== Saccharomyces cerevisiae PAM16 – Mitochondrial import inner membrane translocase subunit TIM16 ==

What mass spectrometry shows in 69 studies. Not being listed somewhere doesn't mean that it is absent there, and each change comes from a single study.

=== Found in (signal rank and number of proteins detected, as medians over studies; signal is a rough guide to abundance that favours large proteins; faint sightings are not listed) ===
cultured cells  rank 1300 of 3500 (56 studies, middle half 1100 to 1600)

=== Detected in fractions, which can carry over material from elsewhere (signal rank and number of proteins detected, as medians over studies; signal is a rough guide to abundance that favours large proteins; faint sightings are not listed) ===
cultured cells, nucleus  rank 250 of 3300 (1 study)
cultured cells, mitochondria  rank 300 of 2700 (6 studies, 200 to 420)
cultured cells, vacuoles  rank 350 of 2100 (1 study)
cultured cells, carbonate-washed membranes  rank 440 of 2900 (1 study)
cultured cells, 3,000 g pellet  rank 540 of 3900 (1 study)
cultured cells, 1,000 g pellet  rank 600 of 3900 (1 study)
cultured cells, ER membranes, Elo3 immunoisolation  rank 540 of 2100 (1 study)
cultured cells, ER membranes, Rtn1 immunoisolation  rank 580 of 2300 (1 study)
cultured cells, vacuolar membrane  rank 750 of 2600 (1 study)
cultured cells, crude membranes  rank 870 of 3500 (1 study)

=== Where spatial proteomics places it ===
mitochondrion  yeast cells

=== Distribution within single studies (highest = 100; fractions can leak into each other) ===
fractions of cultured cells: carbonate-washed membranes 100, ER membranes, Rtn1 immunoisolation 96, crude membranes 51, whole 39
fractions of cultured cells: 3,000 g pellet 100, 1,000 g pellet 85, 6,000 g pellet 31

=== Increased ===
Zeocin vs untreated, in wild-type cells, in chromatin fraction of alpha-factor G1-arrested Saccharomyces cerevisiae cells: 1.3x (n=3)
ethanol vs glucose as carbon source, wild type, in Saccharomyces cerevisiae cells: 1.5x (n=4)

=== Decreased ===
tunicamycin (4 h) vs untreated, in wild-type Saccharomyces cerevisiae cells grown in SCD medium: 1.7x (n=4)
nitrogen limitation (C/N 30) vs carbon limitation, in Saccharomyces cerevisiae chemostat cultures at dilution rate 0.2 per hour: 1.3x (n=2)
nitrogen limitation (C/N 50) vs carbon limitation, in Saccharomyces cerevisiae chemostat cultures at dilution rate 0.2 per hour: 1.4x (n=2)
desiccated and rehydrated soluble fraction vs total lysate, in clarified lysate of Saccharomyces cerevisiae BY4742 cells from log-phase culture: 2.1x (n=3)

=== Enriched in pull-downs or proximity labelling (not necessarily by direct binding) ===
telomeric DNA bait vs control DNA bait pull-down, in pull-downs with DNA baits from soluble protein extracts of telomerase-negative (tlc1) Saccharomyces cerevisiae cells at senescence: quantified only in telomere bait (n=4)
Psd1-His vs untagged wild type, in Psd1-His containing complexes from mitochondria of Saccharomyces cerevisiae: 8.6x (n=4)
intermembrane space APEX vs no APEX, wild type, in streptavidin pull-downs of biotinylated proteins from isolated mitochondria of Saccharomyces cerevisiae: quantified only in WT IMS-APEX (n=4)

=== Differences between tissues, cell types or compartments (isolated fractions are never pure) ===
Elo3-isolated ER membranes vs whole cell lysate, in Saccharomyces cerevisiae cells expressing Elo3 bait grown in SCD complete medium: 3x higher (n=3)
Rtn1-isolated ER membranes vs whole cell lysate, in Saccharomyces cerevisiae cells expressing Rtn1 bait grown in SCD complete medium: 2.8x higher (n=3)